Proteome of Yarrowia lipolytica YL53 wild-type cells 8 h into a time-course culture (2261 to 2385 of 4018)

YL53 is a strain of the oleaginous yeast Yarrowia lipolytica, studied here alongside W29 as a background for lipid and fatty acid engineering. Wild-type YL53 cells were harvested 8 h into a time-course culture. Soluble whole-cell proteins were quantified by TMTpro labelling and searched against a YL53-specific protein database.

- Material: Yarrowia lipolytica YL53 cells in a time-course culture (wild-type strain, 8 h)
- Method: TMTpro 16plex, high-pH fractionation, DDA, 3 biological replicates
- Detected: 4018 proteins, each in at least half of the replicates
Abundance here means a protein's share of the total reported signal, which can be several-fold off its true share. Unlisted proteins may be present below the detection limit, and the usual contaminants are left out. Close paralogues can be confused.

2261. Note:Protein of unknown function (YALI_CBS10739_C006020.1) [75 ppm]
2262. Note:Similar to rga5 Rho-GTPase-activating protein 5 (Schizosaccharomyces pombe (strain 972 / ATCC 24843)) (YALI_CBS10739_D005630.1) [75 ppm]
2263. Note:Similar to GPI13 GPI ethanolamine phosphate transferase 3 (Eremothecium gossypii (strain ATCC 10895 / CBS 109.51 / FGSC 9923 / NRRL Y-1056)) (YALI_CBS10739_E005020.1) [75 ppm]
2264. Note:Similar to btcD Alpha-ketoglutarate-dependent dioxygenase btcD (Neocamarosporium betae) (YALI_CBS10739_C011350.1) [75 ppm]
2265. Note:Similar to TIM23 Mitochondrial import inner membrane translocase subunit TIM23 (Saccharomyces cerevisiae (strain ATCC 204508 / S288c)) (YALI_CBS10739_E016670.1) [75 ppm]
2266. Note:Similar to YAR1 Ankyrin repeat-containing protein YAR1 (Saccharomyces cerevisiae (strain ATCC 204508 / S288c)) (YALI_CBS10739_C011080.1) [75 ppm]
2267. Note:Similar to JIP5 WD repeat-containing protein JIP5 (Yarrowia lipolytica (strain CLIB 122 / E 150)) (JIP5) [75 ppm]
2268. Note:Similar to YAH1 Adrenodoxin homolog, mitochondrial (Saccharomyces cerevisiae (strain ATCC 204508 / S288c)) (YALI_CBS10739_B000870.1) [75 ppm]
2269. Note:Similar to SEC6 Exocyst complex component SEC6 (Saccharomyces cerevisiae (strain ATCC 204508 / S288c)) (YALI_CBS10739_D003470.1) [75 ppm]
2270. Note:Similar to AMD1 AMP deaminase (Saccharomyces cerevisiae (strain ATCC 204508 / S288c)) (YALI_CBS10739_E004760.1) [75 ppm]
2271. Note:Similar to CGI121 EKC/KEOPS complex subunit CGI121 (Yarrowia lipolytica (strain CLIB 122 / E 150)) (CGI121) [75 ppm]
2272. Note:Similar to DBP10 ATP-dependent RNA helicase DBP10 (Yarrowia lipolytica (strain CLIB 122 / E 150)) (YALI_CBS10739_D010040.1) [75 ppm]
2273. Note:Similar to pds5 Sister chromatid cohesion protein pds5 (Schizosaccharomyces pombe (strain 972 / ATCC 24843)) (YALI_CBS10739_E005390.1) [74 ppm]
2274. Note:Similar to asd-4 GATA type zinc finger protein asd-4 (Neurospora crassa (strain ATCC 24698 / 74-OR23-1A / CBS 708.71 / DSM 1257 / FGSC 987)) (YALI_CBS10739_B005790.1) [74 ppm]
2275. Note:Similar to vps901 Vacuolar protein sorting-associated protein 9a (Schizosaccharomyces pombe (strain 972 / ATCC 24843)) (YALI_CBS10739_F008950.1) [74 ppm]
2276. Note:Protein of unknown function (YALI_CBS10739_C011990.1) [74 ppm]
2277. Note:Protein of unknown function (YALI_CBS10739_F008520.1) [74 ppm]
2278. Note:Protein of unknown function (YALI_CBS10739_B001280.1) [74 ppm]
2279. Note:Similar to TRM6 tRNA (adenine(58)-N(1))-methyltransferase non-catalytic subunit TRM6 (Yarrowia lipolytica (strain CLIB 122 / E 150)) (YALI_CBS10739_C006740.1) [74 ppm]
2280. Note:Similar to COX15 Heme A synthase COX15 (Saccharomyces cerevisiae (strain ATCC 204508 / S288c)) (YALI_CBS10739_E014910.1) [74 ppm]
2281. Note:Similar to IVY1 Protein IVY1 (Saccharomyces cerevisiae (strain ATCC 204508 / S288c)) (YALI_CBS10739_C001290.1) [73 ppm]
2282. Note:Protein of unknown function (YALI_CBS10739_E011660.1) [73 ppm]
2283. Note:Similar to YMR310C Putative methyltransferase YMR310C (Saccharomyces cerevisiae (strain ATCC 204508 / S288c)) (YALI_CBS10739_E008470.1) [73 ppm]
2284. Note:Similar to Histone H1 (Ascobolus immersus) (YALI_CBS10739_C009140.1) [73 ppm]
2285. Note:Similar to mpo1 2-hydroxy-palmitic acid dioxygenase mpo1 (Schizosaccharomyces pombe (strain 972 / ATCC 24843)) (YALI_CBS10739_F010000.1) [73 ppm]
2286. Note:Similar to MEF2 Ribosome-releasing factor 2, mitochondrial (Yarrowia lipolytica (strain CLIB 122 / E 150)) (MEF2) [73 ppm]
2287. Note:Similar to rsd1 RNA-binding protein rsd1 (Schizosaccharomyces pombe (strain 972 / ATCC 24843)) (YALI_CBS10739_E009720.2) [73 ppm]
2288. Note:Similar to AIM24 Altered inheritance of mitochondria protein 24, mitochondrial (Yarrowia lipolytica (strain CLIB 122 / E 150)) (AIM24) [73 ppm]
2289. Note:Similar to 4CL1 4-coumarate-CoA ligase 1 (Narcissus pseudonarcissus) (YALI_CBS10739_C005650.1) [73 ppm]
2290. Note:Protein of unknown function (YALI_CBS10739_E016860.1) [73 ppm]
2291. Note:Similar to MRPS16 Small ribosomal subunit protein bS16m (Saccharomyces cerevisiae (strain ATCC 204508 / S288c)) (YALI_CBS10739_E004020.1) [73 ppm]
2292. Note:Similar to SFP1 Transcription factor SFP1 (Saccharomyces cerevisiae (strain ATCC 204508 / S288c)) (YALI_CBS10739_F004850.1) [73 ppm]
2293. Note:Protein of unknown function (YALI_CBS10739_F001270.1) [72 ppm]
2294. Note:Similar to mdr2 ABC multidrug transporter mdr2 (Aspergillus fumigatus (strain ATCC MYA-4609 / CBS 101355 / FGSC A1100 / Af293)) (YALI_CBS10739_E000480.1) [72 ppm]
2295. Note:Similar to sgd1 Suppressor of glycerol defect protein 1 (Schizosaccharomyces pombe (strain 972 / ATCC 24843)) (YALI_CBS10739_D006560.1) [72 ppm]
2296. Note:Similar to CAB5 Dephospho-CoA kinase CAB5 (Saccharomyces cerevisiae (strain ATCC 204508 / S288c)) (YALI_CBS10739_F004150.1) [72 ppm]
2297. Note:Protein of unknown function (YALI_CBS10739_C004130.1) [72 ppm]
2298. Note:Protein of unknown function (YALI_CBS10739_D004580.1) [72 ppm]
2299. Note:Protein of unknown function (YALI_CBS10739_D003770.1) [72 ppm]
2300. Note:Similar to ALG11 GDP-Man:Man(3)GlcNAc(2)-PP-Dol alpha-1,2-mannosyltransferase (Yarrowia lipolytica (strain CLIB 122 / E 150)) (ALG11) [72 ppm]
2301. Note:Similar to FEN1 Flap endonuclease 1 (Yarrowia lipolytica (strain CLIB 122 / E 150)) (FEN1) [72 ppm]
2302. Note:Similar to CNB1 Calcineurin subunit B (Yarrowia lipolytica (strain CLIB 122 / E 150)) (CNB1) [72 ppm]
2303. Note:Similar to PMP47B Peroxisomal membrane protein PMP47B (Candida boidinii) (YALI_CBS10739_A006690.1) [71 ppm]
2304. Note:Similar to UBP1 Ubiquitin carboxyl-terminal hydrolase 1 (Saccharomyces cerevisiae (strain ATCC 204508 / S288c)) (YALI_CBS10739_C001070.1) [71 ppm]
2305. Note:Similar to urg2 Putative uracil phosphoribosyltransferase urg2 (Schizosaccharomyces pombe (strain 972 / ATCC 24843)) (YALI_CBS10739_E008450.1) [71 ppm]
2306. Note:Similar to SFL1 Transcription factor SFL1 (Candida albicans (strain SC5314 / ATCC MYA-2876)) (YALI_CBS10739_D001900.1) [71 ppm]
2307. Note:Protein of unknown function (YALI_CBS10739_E010680.1) [71 ppm]
2308. Note:Similar to rfc4 Replication factor C subunit 4 (Schizosaccharomyces pombe (strain 972 / ATCC 24843)) (YALI_CBS10739_F003180.1) [71 ppm]
2309. Note:Similar to PAN3 PAN2-PAN3 deadenylation complex subunit PAN3 (Yarrowia lipolytica (strain CLIB 122 / E 150)) (YALI_CBS10739_B002800.1) [71 ppm]
2310. Note:Similar to PHO84 Inorganic phosphate transporter PHO84 (Saccharomyces cerevisiae (strain ATCC 204508 / S288c)) (YALI_CBS10739_A006850.1) [71 ppm]
2311. Note:Similar to ATM1 Iron-sulfur clusters transporter ATM1, mitochondrial (Yarrowia lipolytica (strain CLIB 122 / E 150)) (YALI_CBS10739_E003430.1) [71 ppm]
2312. Note:Protein of unknown function (YALI_CBS10739_A005870.1) [71 ppm]
2313. Note:Similar to SPAC19G12.05 Uncharacterized mitochondrial carrier C19G12.05 (Schizosaccharomyces pombe (strain 972 / ATCC 24843)) (YALI_CBS10739_E013400.2) [71 ppm]
2314. Note:Similar to DIM1 Dimethyladenosine transferase (Yarrowia lipolytica (strain CLIB 122 / E 150)) (DIM1) [71 ppm]
2315. Note:Similar to vps66 Putative lysophosphatidic acid:oleoyl-CoA acyltransferase (Schizosaccharomyces pombe (strain 972 / ATCC 24843)) (YALI_CBS10739_B002730.1) [71 ppm]
2316. Note:Similar to POA1 ADP-ribose 1''-phosphate phosphatase (Yarrowia lipolytica (strain CLIB 122 / E 150)) (POA1) [71 ppm]
2317. Note:Similar to NOG2 Nucleolar GTP-binding protein 2 (Yarrowia lipolytica (strain CLIB 122 / E 150)) (NOG2) [70 ppm]
2318. Note:Similar to GPI10 GPI mannosyltransferase 3 (Yarrowia lipolytica (strain CLIB 122 / E 150)) (YALI_CBS10739_D001680.1) [70 ppm]
2319. nukm [70 ppm]
2320. Note:Similar to SRP101 Signal recognition particle receptor subunit alpha homolog (Saccharomyces cerevisiae (strain ATCC 204508 / S288c)) (SRP101) [70 ppm]
2321. Note:Similar to BBP Branchpoint-bridging protein (Yarrowia lipolytica (strain CLIB 122 / E 150)) (BBP) [70 ppm]
2322. Note:Similar to CPR6 Peptidyl-prolyl cis-trans isomerase D (Yarrowia lipolytica (strain CLIB 122 / E 150)) (YALI_CBS10739_A005250.1) [70 ppm]
2323. Note:Similar to rrp17 Ribosomal RNA-processing protein 17 (Schizosaccharomyces pombe (strain 972 / ATCC 24843)) (YALI_CBS10739_C001730.1) [70 ppm]
2324. Note:Similar to WDR26 WD repeat-containing protein 26 homolog (Arabidopsis thaliana) (YALI_CBS10739_C001380.1) [70 ppm]
2325. Note:Similar to SPS19 Peroxisomal 2,4-dienoyl-CoA reductase SPS19 [(3E)-enoyl-CoA-producing] (Saccharomyces cerevisiae (strain ATCC 204508 / S288c)) (YALI_CBS10739_E005920.1) [70 ppm]
2326. Note:Similar to Acot9 Acyl-coenzyme A thioesterase 9, mitochondrial (Mus musculus) (YALI_CBS10739_C004730.1) [70 ppm]
2327. Note:Similar to cmkB Calcium/calmodulin-dependent protein kinase cmkB (Emericella nidulans) (YALI_CBS10739_E012880.1) [70 ppm]
2328. Note:Similar to PBN1 Protein PBN1 (Yarrowia lipolytica (strain CLIB 122 / E 150)) (YALI_CBS10739_E007120.1) [70 ppm]
2329. Note:Similar to DTD1 D-aminoacyl-tRNA deacylase (Yarrowia lipolytica (strain CLIB 122 / E 150)) (DTD1) [69 ppm]
2330. Note:Protein of unknown function (YALI_CBS10739_C006520.1) [69 ppm]
2331. Note:Similar to POL3 DNA polymerase delta catalytic subunit (Candida albicans) (YALI_CBS10739_A002590.1) [69 ppm]
2332. Note:Protein of unknown function (YALI_CBS10739_D002650.1) [69 ppm]
2333. Note:Protein of unknown function (YALI_CBS10739_A006080.1) [69 ppm]
2334. Note:Similar to pi038 Deoxyribonuclease Tat-D (Schizosaccharomyces pombe (strain 972 / ATCC 24843)) (YALI_CBS10739_E006100.1) [69 ppm]
2335. Note:Protein of unknown function (YALI_CBS10739_C008530.1) [69 ppm]
2336. Note:Protein of unknown function (YALI_CBS10739_D000920.1) [69 ppm]
2337. Note:Protein of unknown function (YALI_CBS10739_E009990.2) [69 ppm]
2338. Note:Protein of unknown function (YALI_CBS10739_D009690.1) [68 ppm]
2339. Note:Similar to CRH1 Probable glycosidase CRH1 (Saccharomyces cerevisiae (strain ATCC 204508 / S288c)) (YALI_CBS10739_C003930.1) [68 ppm]
2340. Note:Protein of unknown function (YALI_CBS10739_A002840.1) [68 ppm]
2341. Note:Similar to FAH12 Oleate hydroxylase FAH12 (Claviceps purpurea) (YALI_CBS10739_C006540.1) [68 ppm]
2342. Note:Similar to lnp1 Endoplasmic reticulum junction formation protein lunapark (Schizosaccharomyces pombe (strain 972 / ATCC 24843)) (YALI_CBS10739_A003310.1) [68 ppm]
2343. Note:Similar to SEC2 Rab guanine nucleotide exchange factor SEC2 (Saccharomyces cerevisiae (strain ATCC 204508 / S288c)) (YALI_CBS10739_E016010.1) [68 ppm]
2344. Note:Similar to CUE1 Coupling of ubiquitin conjugation to ER degradation protein 1 (Candida albicans (strain SC5314 / ATCC MYA-2876)) (YALI_CBS10739_F007720.1) [68 ppm]
2345. Note:Similar to MCD4 GPI ethanolamine phosphate transferase 1 (Yarrowia lipolytica (strain CLIB 122 / E 150)) (MCD4) [68 ppm]
2346. Note:Similar to vps18 Vacuolar protein sorting-associated protein 18 homolog (Danio rerio) (YALI_CBS10739_A005900.1) [68 ppm]
2347. Note:Similar to ROK1 ATP-dependent RNA helicase ROK1 (Yarrowia lipolytica (strain CLIB 122 / E 150)) (ROK1) [68 ppm]
2348. Note:Similar to rsc7 Chromatin structure-remodeling complex subunit rsc7 (Schizosaccharomyces pombe (strain 972 / ATCC 24843)) (YALI_CBS10739_E002830.1) [68 ppm]
2349. Note:Protein of unknown function (YALI_CBS10739_C005680.1) [68 ppm]
2350. Note:Similar to chmp5 Charged multivesicular body protein 5 (Dictyostelium discoideum) (YALI_CBS10739_C006090.1) [68 ppm]
2351. Note:Similar to GEP4 Phosphatidylglycerophosphatase GEP4, mitochondrial (Saccharomyces cerevisiae (strain ATCC 204508 / S288c)) (YALI_CBS10739_A004250.1) [67 ppm]
2352. Note:Similar to ALG2 Alpha-1,3/1,6-mannosyltransferase ALG2 (Yarrowia lipolytica (strain CLIB 122 / E 150)) (ALG2) [67 ppm]
2353. Note:Protein of unknown function (YALI_CBS10739_F002010.1) [67 ppm]
2354. Note:Similar to VPS24 Vacuolar protein-sorting-associated protein 24 (Saccharomyces cerevisiae (strain ATCC 204508 / S288c)) (YALI_CBS10739_C009900.1) [67 ppm]
2355. Note:Similar to Sik1 Serine/threonine-protein kinase SIK1 (Rattus norvegicus) (YALI_CBS10739_F006780.1) [67 ppm]
2356. Note:Similar to HNT1 Adenosine 5'-monophosphoramidase HNT1 (Candida albicans (strain SC5314 / ATCC MYA-2876)) (YALI_CBS10739_C008660.1) [67 ppm]
2357. Note:Similar to chsE Chitin synthase E (Aspergillus fumigatus (strain ATCC MYA-4609 / CBS 101355 / FGSC A1100 / Af293)) (YALI_CBS10739_E016580.1) [67 ppm]
2358. Note:Similar to ZRT2 Zinc-regulated transporter 2 (Saccharomyces cerevisiae (strain ATCC 204508 / S288c)) (YALI_CBS10739_E013690.1) [67 ppm]
2359. Note:Protein of unknown function (YALI_CBS10739_D000080.1) [67 ppm]
2360. Note:Similar to SSA4 Heat shock protein SSA4 (Saccharomyces cerevisiae (strain ATCC 204508 / S288c)) (YALI_CBS10739_E012080.1) [67 ppm]
2361. Note:Similar to PGS1 CDP-diacylglycerol--glycerol-3-phosphate 3-phosphatidyltransferase (Saccharomyces cerevisiae (strain ATCC 204508 / S288c)) (YALI_CBS10739_E005840.1) [67 ppm]
2362. Note:Similar to RTT10 tRNA (34-2'-O)-methyltransferase regulator RTT10 (Saccharomyces cerevisiae (strain ATCC 204508 / S288c)) (YALI_CBS10739_D009380.1) [67 ppm]
2363. Note:Protein of unknown function (YALI_CBS10739_E002280.1) [67 ppm]
2364. Note:Similar to YIR042C Uncharacterized protein YIR042C (Saccharomyces cerevisiae (strain ATCC 204508 / S288c)) (YALI_CBS10739_B000660.1) [67 ppm]
2365. Note:Similar to TRZ1 Ribonuclease Z (Saccharomyces cerevisiae (strain ATCC 204508 / S288c)) (YALI_CBS10739_A004030.1) [67 ppm]
2366. Note:Similar to RMD1 Sporulation protein RMD1 (Saccharomyces cerevisiae (strain ATCC 204508 / S288c)) (YALI_CBS10739_C004760.1) [66 ppm]
2367. Note:Similar to DUS1 tRNA-dihydrouridine(16/17) synthase (YALI_CBS10739_C011370.1) [66 ppm]
2368. Note:Similar to FCA1 Cytosine deaminase (Candida albicans (strain SC5314 / ATCC MYA-2876)) (YALI_CBS10739_E014060.1) [66 ppm]
2369. Note:Similar to CYT2 Holocytochrome-c1 synthase (Saccharomyces cerevisiae (strain ATCC 204508 / S288c)) (YALI_CBS10739_E002800.1) [66 ppm]
2370. Note:Similar to CAS1 Probable O-acetyltransferase CAS1 (Cryptococcus neoformans var. neoformans serotype D (strain B-3501A)) (YALI_CBS10739_C000070.1) [66 ppm]
2371. Note:Protein of unknown function (YALI_CBS10739_C000820.1) [66 ppm]
2372. Note:Similar to SPBC31F10.02 Putative esterase C31F10.02 (Schizosaccharomyces pombe (strain 972 / ATCC 24843)) (YALI_CBS10739_E008810.1) [66 ppm]
2373. Note:Protein of unknown function (YALI_CBS10739_D008950.1) [66 ppm]
2374. Note:Similar to IMP4 U3 small nucleolar ribonucleoprotein protein IMP4 (Yarrowia lipolytica (strain CLIB 122 / E 150)) (IMP4) [66 ppm]
2375. Note:Similar to ENA1 Sodium/potassium exporting P-type ATPase 1 (Schwanniomyces occidentalis) (YALI_CBS10739_A000410.1) [66 ppm]
2376. Note:Similar to DBP7 ATP-dependent RNA helicase DBP7 (Yarrowia lipolytica (strain CLIB 122 / E 150)) (YALI_CBS10739_D009420.1) [66 ppm]
2377. Note:Similar to RNA14 mRNA 3'-end-processing protein RNA14 (Yarrowia lipolytica (strain CLIB 122 / E 150)) (YALI_CBS10739_D007560.1) [66 ppm]
2378. Note:Protein of unknown function (YALI_CBS10739_D000190.1) [66 ppm]
2379. Note:Similar to pabpc1B Polyadenylate-binding protein 1-B (Dictyostelium discoideum) (YALI_CBS10739_E003840.1) [66 ppm]
2380. Note:Similar to OXR1 Oxidation resistance protein 1 (Yarrowia lipolytica (strain CLIB 122 / E 150)) (YALI_CBS10739_E012240.1) [66 ppm]
2381. Note:Similar to ARL1 ADP-ribosylation factor-like protein 1 (Saccharomyces cerevisiae (strain ATCC 204508 / S288c)) (YALI_CBS10739_E017370.1) [66 ppm]
2382. Note:Similar to PAM17 Presequence translocated-associated motor subunit PAM17, mitochondrial (Yarrowia lipolytica (strain CLIB 122 / E 150)) (YALI_CBS10739_B001180.1) [65 ppm]
2383. Note:Similar to TIF6 Eukaryotic translation initiation factor 6 (Candida albicans (strain SC5314 / ATCC MYA-2876)) (TIF6) [65 ppm]
2384. Note:Similar to smd3 Small nuclear ribonucleoprotein Sm D3 (Schizosaccharomyces pombe (strain 972 / ATCC 24843)) (YALI_CBS10739_A005910.1) [65 ppm]
2385. Note:Protein of unknown function (YALI_CBS10739_E010590.1) [65 ppm]